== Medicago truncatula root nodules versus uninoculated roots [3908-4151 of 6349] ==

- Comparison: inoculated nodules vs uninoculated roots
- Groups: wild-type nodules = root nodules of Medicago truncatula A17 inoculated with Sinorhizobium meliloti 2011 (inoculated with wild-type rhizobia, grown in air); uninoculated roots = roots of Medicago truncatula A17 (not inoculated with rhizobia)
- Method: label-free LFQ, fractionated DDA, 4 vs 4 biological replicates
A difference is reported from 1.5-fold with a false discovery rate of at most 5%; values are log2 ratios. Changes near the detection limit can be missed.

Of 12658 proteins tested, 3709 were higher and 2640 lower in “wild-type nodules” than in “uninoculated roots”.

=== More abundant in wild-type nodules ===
Gene or accession,Protein name,Organism,Log2 ratio,Same direction in
11421073,DNA (Cytosine-5)-methyltransferase DRM1/2,Medicago truncatula,+1.1,4/4
25494087,"Putative acetyltransferase A, auxiliary subunit",Medicago truncatula,+1.1,4/4
sqp2,Putative squalene monooxygenase,Medicago truncatula,+1.1,4/4
A0A072UQM9,"Import component Toc86/159, G and M domain protein",Medicago truncatula,+1.1,4/4
A0A072TMN5,CTC-interacting domain protein,Medicago truncatula,+1.1,4/4
MTR_4g016730,ADP/ATP carrier protein,Medicago truncatula,+1.1,3/3
11434786,"Alpha-1,3-mannosyltransferase, putative",Medicago truncatula,+1.1,4/4
MTR_4g012800,Putative translation machinery associated TMA7,Medicago truncatula,+1.1,3/3
11445033,Purple acid phosphatase,Medicago truncatula,+1.1,4/4
11428124,HN1-like protein,Medicago truncatula,+1.1,4/4
11439958,"Transmembrane protein, putative",Medicago truncatula,+1.1,4/4
MTR_4g083150,"Putative nucleotide-binding alpha-beta plait domain, nuclear transport factor 2, NTF2-like protein",Medicago truncatula,+1.1,4/4
25499913,Dynamin-like protein 1E,Medicago truncatula,+1.1,4/4
11412615,Alpha-amylase,Medicago truncatula,+1.1,4/4
11412171,"Putative aminoacyltransferase, E1 ubiquitin-activating enzyme",Medicago truncatula,+1.1,4/4
MTR_7g085240,Ricin-type beta-trefoil lectin domain protein,Medicago truncatula,+1.1,4/4
25495823,DNA replication factor C complex subunit 3,Medicago truncatula,+1.1,4/4
G7I7U5,LA-related protein 6 LA RNA-binding domain protein,Medicago truncatula,+1.1,4/4
A0A072V2Q9,Starch branching enzyme I,Medicago truncatula,+1.1,4/4
11445243,Ferredoxin,Medicago truncatula,+1.1,2/2
11430327,KH,Medicago truncatula,+1.1,3/3
A0A072VAF7,"7,8-dihydroneopterin aldolase",Medicago truncatula,+1.1,4/4
11436677,Serine acetyltransferase,Medicago truncatula,+1.1,4/4
11412166,"Putative ATPase, AAA-type, core, AAA-type ATPase domain-containing protein",Medicago truncatula,+1.1,4/4
Q2HSV2,Putative thioredoxin-like protein,Medicago truncatula,+1.1,4/4
HPL3,13-hydroperoxide lyase,Medicago truncatula,+1.1,4/4
MTR_3g465550,Glutaredoxin (GRX) family protein,Medicago truncatula,+1.1,3/3
11416822,30S ribosomal protein S6,Medicago truncatula,+1.1,4/4
11438317,CASP-like protein,Medicago truncatula,+1.1,4/4
11436086,Glycoside hydrolase family 3 protein,Medicago truncatula,+1.1,4/4
B7FJQ2,Isoflavone reductase,Medicago truncatula,+1.1,4/4
11442690,"Putative signal recognition particle, SRP54 subunit, Longin-like domain-containing protein",Medicago truncatula,+1.1,4/4
A0A072VCI7,Putative transcription factor WRKY family,Medicago truncatula,+1.1,4/4
25492086,Secretory carrier-associated membrane protein,Medicago truncatula,+1.0,4/4
11412102,Putative folate receptor,Medicago truncatula,+1.0,4/4
A0A072VRS8,Phosphatidylserine synthase,Medicago truncatula,+1.0,4/4
11437512,Heat shock transcription factor B2A,Medicago truncatula,+1.0,4/4
ID:35936413,"ABC transporter,ATP-binding protein",Sinorhizobium meliloti,+1.0,4/4
11409048,Dirigent protein,Medicago truncatula,+1.0,4/4
25485594,"Protein transporter Sec24-like CEF protein, putative",Medicago truncatula,+1.0,4/4
11409443,Group 1 family glycosyltransferase,Medicago truncatula,+1.0,4/4
A0A072VDF9,Transcription factor bHLH122-like protein,Medicago truncatula,+1.0,4/4
A0A072V5M6,2OG-Fe(II) oxygenase family oxidoreductase,Medicago truncatula,+1.0,4/4
25485490,50S ribosomal protein L15,Medicago truncatula,+1.0,4/4
25497892,GDSL-like lipase/acylhydrolase,Medicago truncatula,+1.0,4/4
11422276,"Putative anticodon-binding, Brix domain-containing protein",Medicago truncatula,+1.0,4/4
11407549,"LRR and NB-ARC domain disease resistance protein, putative",Medicago truncatula,+1.0,2/2
A0A072UHY2,Haloacid dehalogenase-like hydrolase,Medicago truncatula,+1.0,4/4
G7J0G9,DUF3128 family protein,Medicago truncatula,+1.0,4/4
11439953,Putative mitochondrial carrier protein,Medicago truncatula,+1.0,4/4
11415754,Salt stress response/antifungal domain protein,Medicago truncatula,+1.0,4/4
11436582,Endoribonuclease dicer-like protein,Medicago truncatula,+1.0,4/4
G7K4Z3,C2H2 type zinc-finger protein,Medicago truncatula,+1.0,4/4
11422947,"Putative R3H domain, SUZ domain-containing protein",Medicago truncatula,+1.0,4/4
MTR_4g116370,Putative ubiquitin,Medicago truncatula,+1.0,4/4
25485534,GDT1 family protein,Medicago truncatula,+1.0,4/4
25483290,Polyglutamine-binding protein,Medicago truncatula,+1.0,4/4
G7J1A2,Putative transcription factor interactor and regulator FHA-SMAD family,Medicago truncatula,+1.0,4/4
25482530,1-aminocyclopropane-1-carboxylate oxidase-like protein,Medicago truncatula,+1.0,4/4
25489742,Putative ribosomal protein S8e/ribosomal biogenesis NSA2,Medicago truncatula,+1.0,4/4
A0A072VMQ2,ABC transporter family protein,Medicago truncatula,+1.0,4/4
25496870,DNA (Cytosine-5)-methyltransferase CMT3-like protein,Medicago truncatula,+1.0,4/4
A0A072U797,PCF11P-related protein,Medicago truncatula,+1.0,4/4
11407665,T1.3 protein,Medicago truncatula,+1.0,4/4
25500385,Core-2/I-branching enzyme,Medicago truncatula,+1.0,4/4
A0A072URQ7,Transmembrane amino acid transporter family protein,Medicago truncatula,+1.0,4/4
11413060,B3 DNA-binding domain protein,Medicago truncatula,+1.0,4/4
G7K0K8,Emp24/gp25L/p24 family protein,Medicago truncatula,+1.0,4/4
11411252,Peptidyl-prolyl cis-trans isomerase D,Medicago truncatula,+1.0,4/4
A0A072VN69,"E3 ubiquitin-protein ligase RF298-like protein, putative",Medicago truncatula,+1.0,4/4
11440544,RNA recognition motif,Medicago truncatula,+1.0,4/4
A2Q5W7,"Acyl-CoA thioesterase, putative",Medicago truncatula,+1.0,4/4
25482093,Hexosyltransferase,Medicago truncatula,+1.0,4/4
25500582,"Putative anticodon-binding, Brix domain-containing protein",Medicago truncatula,+1.0,4/4
ID:35937083,Putative transcriptional regulator,Sinorhizobium meliloti,+1.0,4/4
25497231,Putative transcription factor C3H family,Medicago truncatula,+1.0,4/4
11425089,Evolutionarily carboxy-terminal region protein,Medicago truncatula,+1.0,4/4
25491359,DUF2921 family protein,Medicago truncatula,+1.0,4/4
MTR_5g087520,KRR1 small subunit processome component,Medicago truncatula,+1.0,4/4
11441066,DNA polymerase alpha subunit B,Medicago truncatula,+1.0,4/4
11429826,Calcineurin-metallo-phosphoesterase-like protein,Medicago truncatula,+1.0,4/4

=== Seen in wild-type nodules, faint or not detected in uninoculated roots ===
Id,Protein name,Organism,Replicates detected
ID:35935487,Putative regulatory protein,Sinorhizobium meliloti,4/4
G7I897,Folate/biopterin transporter,Medicago truncatula,4/4
ID:35973275,hypothetical protein,Sinorhizobium meliloti,4/4
ID:35969124,Transcription regulator GntR family,Sinorhizobium meliloti,4/4
ID:35968639,hypothetical protein,Sinorhizobium meliloti,4/4
ID:35973390,Transcription regulator LysR family,Sinorhizobium meliloti,4/4
ID:35965505,Putative transcriptional regulator,Sinorhizobium meliloti,4/4
ID:35968724,putative transmembrane protein,Sinorhizobium meliloti,4/4
araF,Dihydroxy-acid dehydratase,Sinorhizobium meliloti,4/4
ID:35936372,Putative sulfotransferase,Sinorhizobium meliloti,4/4
ID:35967360,putative transmembrane protein,Sinorhizobium meliloti,4/4
cyaF5,CyaF5 adenylate cyclase,Sinorhizobium meliloti,4/4
11436354,"F-box and wd40 domain protein, putative",Medicago truncatula,4/4
MTR_7g092250,Oligopeptide transporter OPT family protein,Medicago truncatula,4/4
ID:35966845,Putative acetyltransferase,Sinorhizobium meliloti,4/4
ID:35935229,Putative isoquinoline 1-oxidoreductase,Sinorhizobium meliloti,4/4
ID:35936399,Putative glycosyltransferase,Sinorhizobium meliloti,4/4
btaA,,Sinorhizobium meliloti,4/4
25501609,Putative transcription factor STY-LRP1 family,Medicago truncatula,4/4
ID:35967732,hypothetical protein,Sinorhizobium meliloti,4/4
lacR,Putative lacI-type transcriptional regulator,Sinorhizobium meliloti,4/4
ID:35966406,hypothetical protein,Sinorhizobium meliloti,4/4
ID:35967904,Putative cation efflux transporter,Sinorhizobium meliloti,4/4
ID:35935110,Putative transcriptional regulator,Sinorhizobium meliloti,4/4
25493854,DUF538 family protein,Medicago truncatula,4/4
dmsA,Putative anaerobic dimethyl sulfoxide reductase chain A,Sinorhizobium meliloti,4/4
ID:35934706,hypothetical protein,Sinorhizobium meliloti,4/4
11408622,LRR receptor-like kinase family protein,Medicago truncatula,4/4
alr,Putative alanine racemase,Sinorhizobium meliloti,4/4
ID:35968456,hypothetical protein,Sinorhizobium meliloti,4/4
smoF,"Putative C6 polyol ABC transporter,permease component",Sinorhizobium meliloti,4/4
ID:35934954,Putative sensor histidine kinase,Sinorhizobium meliloti,4/4
ID:35973088,Putative amidase,Sinorhizobium meliloti,4/4
ID:35938114,HAD-superfamily hydrolase,Sinorhizobium meliloti,4/4
ID:35969056,MFS-type transport protein,Sinorhizobium meliloti,4/4
bioM,"Biotin ABC transporter,ATP-binding component",Sinorhizobium meliloti,4/4
ID:35973410,Enoyl-CoA hydratase,Sinorhizobium meliloti,4/4
11408002,"C2H2 and C2HC zinc finger protein, putative",Medicago truncatula,4/4
25480955,TPR1-like protein,Medicago truncatula,4/4
ID:35922576,hypothetical protein,Sinorhizobium meliloti,4/4
ID:35967721,hypothetical protein,Sinorhizobium meliloti,4/4
ID:35969143,"Putative arginine ABC transporter,ATP-binding component",Sinorhizobium meliloti,4/4
ID:35935841,Putative membrane-anchored protein,Sinorhizobium meliloti,4/4
hmgA,"Homogentisate 1,2-dioxygenase",Sinorhizobium meliloti,4/4
ID:35921433,"ABC transporter,periplasmic solute-binding protein",Sinorhizobium meliloti,4/4
ID:35936655,putative dioxygenase,Sinorhizobium meliloti,4/4
25489764,Bidirectional sugar transporter SWEET,Medicago truncatula,4/4
ugpC,Glycerol-3-phosphate-transporting ATPase,Sinorhizobium meliloti,4/4
ID:35968940,Membrane-bound lytic murein transglycosylase precursor,Sinorhizobium meliloti,4/4
ispE,4-diphosphocytidyl-2-C-methyl-D- erythritolkinase,Sinorhizobium meliloti,4/4
ID:35916832,Hypothetical protein,Sinorhizobium meliloti,4/4
ID:35965609,hypothetical protein,Sinorhizobium meliloti,4/4
ID:35937434,hypothetical protein,Sinorhizobium meliloti,4/4
ilvE2,Putative aminotransferase,Sinorhizobium meliloti,4/4
ID:35973093,Phage-related integrase,Sinorhizobium meliloti,4/4
folE,putative GTP cyclohydrolase I,Sinorhizobium meliloti,4/4
11437159,Cytochrome P450 family protein,Medicago truncatula,4/4
11431340,BZIP transcription factor family protein,Medicago truncatula,4/4
ID:35938296,hypothetical protein,Sinorhizobium meliloti,4/4
dusB,tRNA-dihydrouridine synthase B,Sinorhizobium meliloti,4/4
ID:35967601,Hypothetical protein,Sinorhizobium meliloti,4/4
ID:35966288,hypothetical protein,Sinorhizobium meliloti,4/4
trmU,Putative tRNA 5-methylaminomethyl-2-thiouridylate-methyltransferase,Sinorhizobium meliloti,4/4
25487088,Gibberellin 2-beta-dioxygenase 1,Medicago truncatula,4/4
ID:35966217,putative transmembrane protein,Sinorhizobium meliloti,4/4
galM,putative aldose 1-epimerase,Sinorhizobium meliloti,4/4
MTR_1g086430,NPR1/NH1-interacting protein,Medicago truncatula,4/4
11433927,Phosphatidyl-N-methylethanolamine N-methyltransferase,Medicago truncatula,4/4
11416429,Isochorismatase hydrolase family protein,Medicago truncatula,4/4
ID:35967079,hypothetical protein,Sinorhizobium meliloti,4/4
MTR_7g089910,Transmembrane amino acid transporter family protein,Medicago truncatula,4/4
ttuD1,Putative hydroxypyruvate reductase,Sinorhizobium meliloti,4/4
ID:35936302,"Transcriptional regulator,IclR family",Sinorhizobium meliloti,4/4
ID:35965263,putative transmembrane protein,Sinorhizobium meliloti,4/4
ID:35936245,Putative response regulator,Sinorhizobium meliloti,4/4
ID:35937121,"Putative galactoside ABC transporter,periplasmic solute-binding protein",Sinorhizobium meliloti,4/4
pchB,Putative salycilate biosynthesis protein,Sinorhizobium meliloti,4/4
ID:35967777,hypothetical protein,Sinorhizobium meliloti,4/4
ID:35968395,hypothetical protein,Sinorhizobium meliloti,4/4
xdhA2,Xanthine dehydrogenase,Sinorhizobium meliloti,4/4
ID:35968068,Putative acetyltransferase,Sinorhizobium meliloti,4/4
ID:35965805,putative transmembrane protein,Sinorhizobium meliloti,4/4

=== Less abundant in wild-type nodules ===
Id,Description,Log2 ratio,Same direction in
11429569,Phenazine biosynthesis PhzC/PhzF family protein,-1.1,4/4
CYP73A3,Coumarate 4-hydroxylase,-1.1,4/4
25498508,DUF674 family protein,-1.1,4/4
MTR_0002s0650,"F0F1-type ATP synthase, beta subunit",-1.1,4/4
MTR_6g008140,Disease resistance protein (TIR-NBS-LRR class),-1.1,4/4
11419692,Cysteine desulfurase-like protein,-1.1,4/4
11406196,LRR receptor-like kinase,-1.1,3/3
11439016,MACPF domain protein,-1.1,4/4
11405999,Plant/F10M23-360 protein,-1.1,4/4
25483112,Putative NADP-dependent oxidoreductase domain-containing protein,-1.1,4/4
25489936,"3-oxo-delta(4,5)-steroid 5-beta-reductase-like protein",-1.1,4/4
11416836,Histidine phosphotransfer protein,-1.1,3/3
G7J7V1,Auxin response factor,-1.1,4/4
MTR_3g045190,Late embryogenesis abundant protein,-1.1,4/4
11423374,Geranylgeranyl pyrophosphate synthase,-1.1,4/4
11443686,Calmodulin-binding receptor-like cytoplasmic kinase,-1.1,4/4
G7KVE3,Nudix hydrolase-like protein,-1.1,4/4
11414411,Glycoside hydrolase family 3 protein,-1.1,4/4
11413719,"Glutathione S-transferase, amino-terminal domain protein",-1.1,4/4
25489501,"Oxygen-independent coproporphyrinogen III oxidase, putative",-1.1,3/3
MTR_0025s0060,Tripeptidyl peptidase II,-1.1,4/4
25493068,Cytochrome P450 family flavone synthase,-1.1,4/4
G7I9V0,"Heterotrimeric GTP-binding protein alpha subunit, putative",-1.1,4/4
25488284,LRR receptor-like kinase family protein,-1.1,4/4
11425962,Dihydroflavonol 4-reductase-like protein,-1.1,4/4
25490143,Malic enzyme,-1.1,4/4
11413046,Dirigent protein,-1.1,4/4
11408686,Putative anthocyanidin 3-O-glucoside 2-O-glucosyltransferase,-1.1,4/4
MTR_0475s0020,UDP-glycosyltransferase superfamily protein,-1.1,2/2
25483862,Monodehydroascorbate reductase,-1.1,4/4
25495036,Phosphate-responsive 1 family protein,-1.1,4/4
11446438,"Methylcrotonyl-CoA carboxylase beta chain, putative",-1.1,4/4
11407582,Plant cadmium resistance protein,-1.1,4/4
25497519,Glycoside hydrolase family 81 protein,-1.1,4/4
25497124,Putative Band 7 domain-containing protein,-1.1,4/4
25495342,LRR receptor-like kinase family protein,-1.1,4/4
11434756,PRA1 family protein,-1.1,4/4
11443699,Acyl-coenzyme A oxidase,-1.1,4/4
G7IM74,DUF1685 family protein,-1.1,2/2
25483076,GDT1 family protein,-1.1,4/4
11429997,"LBP/BPI/CETP family, carboxy-terminal domain protein",-1.1,4/4
25480356,Expansin-like protein B1,-1.1,3/3
25482148,"Putative major facilitator, sugar transporter, major facilitator superfamily",-1.1,4/4
11442277,2-oxoacid dehydrogenase acyltransferase family protein,-1.1,4/4
MTR_1g037010,NBS-LRR type disease resistance protein,-1.1,4/4
MTR_0451s0010,Cytochrome P450 family 71 protein,-1.1,4/4
11440896,"Extensin, putative",-1.1,4/4
G7JYB8,Putative metallo-beta-lactamase,-1.1,4/4
11410833,LRR and NB-ARC domain disease resistance protein,-1.1,4/4
G7K3G5,Lipocalin-like domain protein,-1.1,2/2
25481929,Octicosapeptide/phox/Bem1p domain protein,-1.1,4/4
G7LHK1,Sulfotransferase,-1.1,4/4
A0A072UKD0,LRR receptor-like kinase,-1.1,4/4
11431785,Peroxidase,-1.1,4/4
11405441,"Putative alpha/Beta hydrolase, strigolactone esterase D14 family",-1.1,4/4
A0A072VAX5,Glycoside hydrolase family 1 protein,-1.1,3/3
A0A072UC91,Lipid phosphate phosphatase-like protein,-1.1,4/4
11420239,Embryo-specific protein,-1.1,4/4
MTR_1g036750,Rpp4C4,-1.1,4/4
G7JTH4,Caffeic acid O-methyltransferase,-1.1,4/4
25488954,Calmodulin-domain kinase CDPK protein,-1.1,4/4
G7KWH1,Glucose-6-phosphate 1-dehydrogenase,-1.1,4/4
25490494,ABC transporter A family protein,-1.1,4/4
11446168,Glycosyltransferase,-1.1,4/4
G7LHC7,TPR domain kinase,-1.1,4/4
25501143,Pathogenesis-related protein bet V I family protein,-1.1,4/4
11405211,LRR receptor-like kinase,-1.1,2/2
25501556,Pinoresinol-lariciresinol reductase-like protein,-1.1,4/4
11416919,Mitogen-activated protein kinase,-1.1,4/4
25502904,LRR and NB-ARC domain disease resistance protein,-1.1,4/4
G7IPG3,Cysteine-rich RLK (Receptor-like kinase) protein,-1.1,4/4
25487536,Aldo/keto reductase family oxidoreductase,-1.1,4/4
G7KHG0,Indole-3-acetaldehyde oxidase,-1.1,4/4
MTR_3g088815,Uncharacterized protein,-1.1,2/2
25487715,Fasciclin-like arabinogalactan protein,-1.1,4/4
A2Q6E4,Protein phosphatase 2C-like,-1.1,4/4
MAT3,Anthocyanin 5-aromatic acyltransferase,-1.1,4/4
I3SGW1,Lipid transfer protein,-1.1,3/3
11424678,Plastid transketolase,-1.1,4/4
11437333,Cytochrome P450 family protein,-1.1,4/4
11438515,Long-chain-fatty-acid CoA ligase (AMP-forming),-1.1,4/4